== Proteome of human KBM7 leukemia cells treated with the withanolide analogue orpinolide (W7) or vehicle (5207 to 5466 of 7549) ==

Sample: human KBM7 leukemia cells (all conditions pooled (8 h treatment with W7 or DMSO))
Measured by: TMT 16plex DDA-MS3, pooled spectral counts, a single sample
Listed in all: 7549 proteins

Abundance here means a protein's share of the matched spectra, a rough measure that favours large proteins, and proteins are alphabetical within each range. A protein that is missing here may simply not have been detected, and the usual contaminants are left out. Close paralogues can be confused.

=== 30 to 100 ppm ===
ABRAXAS1 – BRCA1-A complex subunit Abraxas 1
ACAD8 – Isobutyryl-CoA dehydrogenase, mitochondrial
ACOT13 – Acyl-coenzyme A thioesterase 13
AGPAT2 – 1-acyl-sn-glycerol-3-phosphate acyltransferase beta
ALKBH4 – Alpha-ketoglutarate-dependent dioxygenase alkB homolog 4
AMDHD2 – N-acetylglucosamine-6-phosphate deacetylase
ANKRD52 – Serine/threonine-protein phosphatase 6 regulatory ankyrin repeat subunit C
APBA2 – Amyloid-beta A4 precursor protein-binding family A member 2
ARHGAP26 – Rho GTPase-activating protein 26
ARL13B – ADP-ribosylation factor-like protein 13B
ARL2 – ADP-ribosylation factor-like protein 2
ASS1 – Argininosuccinate synthase
ATP1B1 – Sodium/potassium-transporting ATPase subunit beta-1
ATP6AP1 – V-type proton ATPase subunit S1
ATPAF2 – ATP synthase mitochondrial F1 complex assembly factor 2
ATRIP – ATR-interacting protein
ATXN3 – Ataxin-3
AZI2 – 5-azacytidine-induced protein 2
BET1 – BET1 homolog
BNIP2 – BCL2/adenovirus E1B 19 kDa protein-interacting protein 2
BST2 – Bone marrow stromal antigen 2
BTBD2 – BTB/POZ domain-containing protein 2
C1GALT1 – Glycoprotein-N-acetylgalactosamine 3-beta-galactosyltransferase 1
C9orf40 – Uncharacterized protein C9orf40
CANT1 – Soluble calcium-activated nucleotidase 1
CCDC127 – Coiled-coil domain-containing protein 127
CCDC43 – Coiled-coil domain-containing protein 43
CD109 – CD109 antigen
CD151 – CD151 antigen
CD69 – Early activation antigen CD69
CDC37L1 – Hsp90 co-chaperone Cdc37-like 1
CDKN1A – Cyclin-dependent kinase inhibitor 1
CDKN1C – Cyclin-dependent kinase inhibitor 1C
CDKN2AIPNL – CDKN2AIP N-terminal-like protein
CDKN2C – Cyclin-dependent kinase 4 inhibitor C
CDR2 – Cerebellar degeneration-related protein 2
CENPK – Centromere protein K
CEP63 – Centrosomal protein of 63 kDa
CEP89 – Centrosomal protein of 89 kDa
CEP95 – Centrosomal protein of 95 kDa
CHCHD5 – Coiled-coil-helix-coiled-coil-helix domain-containing protein 5
CHLSN – Protein cholesin
CHURC1 – Protein Churchill
COA3 – Cytochrome c oxidase assembly factor 3 homolog, mitochondrial
COA4 – Cytochrome c oxidase assembly factor 4 homolog, mitochondrial
COA6 – Cytochrome c oxidase assembly factor 6 homolog
COMMD5 – COMM domain-containing protein 5
COPS7A – COP9 signalosome complex subunit 7a
COPZ1 – Coatomer subunit zeta-1
COX6C – Cytochrome c oxidase subunit 6C
COX7C – Cytochrome c oxidase subunit 7C, mitochondrial
CYB5R1 – NADH-cytochrome b5 reductase 1
DCTN6 – Dynactin subunit 6
DDA1 – DET1- and DDB1-associated protein 1
DEPDC7 – DEP domain-containing protein 7
DNA2 – DNA replication ATP-dependent helicase/nuclease DNA2
DTNBP1 – Dysbindin
DYNLRB1 – Dynein light chain roadblock-type 1
DYNLT1 – Dynein light chain Tctex-type 1
ECSIT – Evolutionarily conserved signaling intermediate in Toll pathway, mitochondrial
ELP6 – Elongator complex protein 6
ENDOG – Endonuclease G, mitochondrial
ENY2 – Transcription and mRNA export factor ENY2
EPM2AIP1 – EPM2A-interacting protein 1
ERGIC2 – Endoplasmic reticulum-Golgi intermediate compartment protein 2
ERI3 – ERI1 exoribonuclease 3
ETNK1 – Ethanolamine kinase 1
EXT2 – Exostosin-2
FAM210A – Protein FAM210A
FAR1 – Fatty acyl-CoA reductase 1
FAU – Ubiquitin-like FUBI-ribosomal protein eS30 fusion protein
FBLIM1 – Filamin-binding LIM protein 1
FBXL6 – F-box/LRR-repeat protein 6
FCSK – L-fucose kinase
FERRY3 – Ferry endosomal RAB5 effector complex subunit 3
FES – Tyrosine-protein kinase Fes/Fps
FLAD1 – FAD synthase
FUT8 – Alpha-(1,6)-fucosyltransferase
GALNT1 – Polypeptide N-acetylgalactosaminyltransferase 1
GGA2 – ADP-ribosylation factor-binding protein GGA2
GLIPR2 – Golgi-associated plant pathogenesis-related protein 1
GNG5 – Guanine nucleotide-binding protein G(I)/G(S)/G(O) subunit gamma-5
GOLGA7 – Golgin subfamily A member 7
GPAT3 – Glycerol-3-phosphate acyltransferase 3
GPT2 – Alanine aminotransferase 2
GRAP – GRB2-related adapter protein
HASPIN – Serine/threonine-protein kinase haspin
HVCN1 – Voltage-gated hydrogen channel 1
ICOSLG – ICOS ligand
IFT140 – Intraflagellar transport protein 140 homolog
IFT27 – Intraflagellar transport protein 27 homolog
IKBKE – Inhibitor of nuclear factor kappa-B kinase subunit epsilon
IL2RG – Cytokine receptor common subunit gamma
INPP1 – Inositol polyphosphate 1-phosphatase
INPP5K – Inositol polyphosphate 5-phosphatase K
IRAK3 – Interleukin-1 receptor-associated kinase 3
ISL2 – Insulin gene enhancer protein ISL-2
ITM2B – Integral membrane protein 2B
ITPKC – Inositol-trisphosphate 3-kinase C
KDM4C – Lysine-specific demethylase 4C
KLHL13 – Kelch-like protein 13
LDB1 – LIM domain-binding protein 1
LMBRD2 – G-protein coupled receptor-associated protein LMBRD2
LOXL3 – Lysyl oxidase homolog 3
LPIN2 – Phosphatidate phosphatase LPIN2
LRRC57 – Leucine-rich repeat-containing protein 57
LSM3 – U6 snRNA-associated Sm-like protein LSm3
LSM6 – U6 snRNA-associated Sm-like protein LSm6
LYPLAL1 – Lysophospholipase-like protein 1
MCPH1 – Microcephalin
MCUR1 – Mitochondrial calcium uniporter regulator 1
MDM1 – Nuclear protein MDM1
MED21 – Mediator of RNA polymerase II transcription subunit 21
MED27 – Mediator of RNA polymerase II transcription subunit 27
MED6 – Mediator of RNA polymerase II transcription subunit 6
METTL17 – Ribosome assembly protein METTL17, mitochondrial
MINPP1 – Multiple inositol polyphosphate phosphatase 1
MLX – Max-like protein X
MMGT1 – ER membrane protein complex subunit 5
MMTAG2 – Multiple myeloma tumor-associated protein 2
MRPL2 – Large ribosomal subunit protein uL2m
MRPL28 – Large ribosomal subunit protein bL28m
MRPL3 – Large ribosomal subunit protein uL3m
MRPL30 – Large ribosomal subunit protein uL30m
MRPL43 – Large ribosomal subunit protein mL43
MRPL45 – Large ribosomal subunit protein mL45
MRPL48 – Large ribosomal subunit protein mL48
MRPL49 – Large ribosomal subunit protein mL49
MRPS14 – Small ribosomal subunit protein uS14m
MTRR – Methionine synthase reductase
MUL1 – Mitochondrial ubiquitin ligase activator of NFKB 1
N4BP2L2 – NEDD4-binding protein 2-like 2
NAA40 – N-alpha-acetyltransferase 40
NAT1 – Arylamine N-acetyltransferase 1
NAXD – ATP-dependent (S)-NAD(P)H-hydrate dehydratase
NDUFA11 – NADH dehydrogenase [ubiquinone] 1 alpha subcomplex subunit 11
NDUFA5 – NADH dehydrogenase [ubiquinone] 1 alpha subcomplex subunit 5
NFYA – Nuclear transcription factor Y subunit alpha
NHEJ1 – Non-homologous end-joining factor 1
NME7 – Nucleoside diphosphate kinase homolog 7
NOPCHAP1 – NOP protein chaperone 1
NPEPL1 – Probable aminopeptidase NPEPL1
NRP1 – Neuropilin-1
NTAQ1 – Protein N-terminal glutamine amidohydrolase
NUDT15 – Nucleotide triphosphate diphosphatase NUDT15
NUDT18 – 8-oxo-dGDP phosphatase NUDT18
NUDT6 – Nucleoside diphosphate-linked moiety X motif 6
ORC4 – Origin recognition complex subunit 4
OSTF1 – Osteoclast-stimulating factor 1
OXSM – 3-oxoacyl-[acyl-carrier-protein] synthase, mitochondrial
P4HTM – Transmembrane prolyl 4-hydroxylase
PFDN1 – Prefoldin subunit 1
PIAS4 – E3 SUMO-protein ligase PIAS4
PLD1 – Phospholipase D1
POLL – DNA polymerase lambda
POLR3K – DNA-directed RNA polymerase III subunit RPC10
PPP1R11 – E3 ubiquitin-protein ligase PPP1R11
PPP1R14B – Protein phosphatase 1 regulatory subunit 14B
PPTC7 – Protein phosphatase PTC7 homolog
PSMB9 – Proteasome subunit beta type-9
PTAR1 – Protein prenyltransferase alpha subunit repeat-containing protein 1
PTBP2 – Polypyrimidine tract-binding protein 2
PUDP – Pseudouridine-5'-phosphatase
PWWP2B – PWWP domain-containing protein 2B
RAB11B – Ras-related protein Rab-11B
RAB20 – Ras-related protein Rab-20
RAB5IF – GEL complex subunit OPTI
RAVER2 – Ribonucleoprotein PTB-binding 2
RDH13 – Retinol dehydrogenase 13
REPIN1 – DNA-binding protein REPIN1
RETREG3 – Reticulophagy regulator 3
RGPD8 – RANBP2-like and GRIP domain-containing protein 8
RHOF – Rho-related GTP-binding protein RhoF
RLIG1 – RNA ligase 1
RNF10 – E3 ubiquitin-protein ligase RNF10
RNF121 – E3 ubiquitin ligase RNF121
RNF149 – E3 ubiquitin-protein ligase RNF149
RNF4 – E3 ubiquitin-protein ligase RNF4
RPL22L1 – Ribosomal protein eL22-like
RPS19BP1 – Active regulator of SIRT1
RPS6KB1 – Ribosomal protein S6 kinase beta-1
RPS6KB2 – Ribosomal protein S6 kinase beta-2
RPUSD1 – RNA pseudouridylate synthase domain-containing protein 1
RPUSD3 – Mitochondrial mRNA pseudouridine synthase RPUSD3
RPUSD4 – Pseudouridylate synthase RPUSD4, mitochondrial
RSPRY1 – RING finger and SPRY domain-containing protein 1
SAV1 – Protein salvador homolog 1
SEC22A – Vesicle-trafficking protein SEC22a
SECISBP2 – Selenocysteine insertion sequence-binding protein 2
SERF2 – Small EDRK-rich factor 2
SFXN4 – Sideroflexin-4
SGPP1 – Sphingosine-1-phosphate phosphatase 1
SHPK – Sedoheptulokinase
SLC12A9 – Solute carrier family 12 member 9
SLC20A2 – Sodium-dependent phosphate transporter 2
SLC30A5 – Proton-coupled zinc antiporter SLC30A5
SLC30A9 – Proton-coupled zinc antiporter SLC30A9, mitochondrial
SLC35B2 – Adenosine 3'-phospho 5'-phosphosulfate transporter 1
SLC35F6 – Solute carrier family 35 member F6
SLC38A5 – Sodium-coupled neutral amino acid transporter 5
SLC39A6 – Zinc transporter ZIP6
SLC39A7 – Zinc transporter SLC39A7
SLC5A6 – Sodium-dependent multivitamin transporter
SLC7A5 – Large neutral amino acids transporter small subunit 1
SMYD2 – N-lysine methyltransferase SMYD2
SNX16 – Sorting nexin-16
SORBS1 – Sorbin and SH3 domain-containing protein 1
SPPL2A – Signal peptide peptidase-like 2A
SSBP3 – Single-stranded DNA-binding protein 3
STK17B – Serine/threonine-protein kinase 17B
STON2 – Stonin-2
STX3 – Syntaxin-3
STXBP4 – Syntaxin-binding protein 4
SUFU – Suppressor of fused homolog
TAF8 – Transcription initiation factor TFIID subunit 8
TAL1 – T-cell acute lymphocytic leukemia protein 1
TCEAL1 – Transcription elongation factor A protein-like 1
TCHP – Trichoplein keratin filament-binding protein
TDG – G/T mismatch-specific thymine DNA glycosylase
TFB1M – Dimethyladenosine transferase 1, mitochondrial
TFB2M – Dimethyladenosine transferase 2, mitochondrial
THAP4 – Peroxynitrite isomerase THAP4
TIGAR – Fructose-2,6-bisphosphatase TIGAR
TIMM17B – Mitochondrial import inner membrane translocase subunit Tim17-B
TMCO1 – Calcium load-activated calcium channel
TMEM109 – Voltage-gated monoatomic cation channel TMEM109
TMEM38B – Trimeric intracellular cation channel type B
TMEM70 – Transmembrane protein 70, mitochondrial
TMLHE – Trimethyllysine dioxygenase, mitochondrial
TOLLIP – Toll-interacting protein
TOM1L2 – TOM1-like protein 2
TOX – Thymocyte selection-associated high mobility group box protein TOX
TRAPPC5 – Trafficking protein particle complex subunit 5
TSEN34 – tRNA-splicing endonuclease subunit Sen34
TSR3 – 18S rRNA aminocarboxypropyltransferase
TUBB2A – Tubulin beta-2A chain
TUBGCP4 – Gamma-tubulin complex component 4
TXN2 – Thioredoxin, mitochondrial
TYW3 – tRNA wybutosine-synthesizing protein 3 homolog
UBE2J1 – Ubiquitin-conjugating enzyme E2 J1
UBE2R2 – Ubiquitin-conjugating enzyme E2 R2
ULK3 – Serine/threonine-protein kinase ULK3
UNC119B – Protein unc-119 homolog B
UNG – Uracil-DNA glycosylase
VAMP7 – Vesicle-associated membrane protein 7
VKORC1L1 – Vitamin K epoxide reductase complex subunit 1-like protein 1
VSIR – V-type immunoglobulin domain-containing suppressor of T-cell activation
WASH2P – WAS protein family homolog 2
WT1 – Wilms tumor protein
XPR1 – Solute carrier family 53 member 1
YAF2 – YY1-associated factor 2
ZDHHC2 – Palmitoyltransferase ZDHHC2
ZFP36L2 – mRNA decay activator protein ZFP36L2
ZNF219 – Zinc finger protein 219
ZNF22 – Zinc finger protein 22
ZNF629 – Zinc finger protein 629
ZNF740 – Zinc finger protein 740
ZNF787 – Zinc finger protein 787
ZNRF2 – E3 ubiquitin-protein ligase ZNRF2
ZXDC – Zinc finger protein ZXDC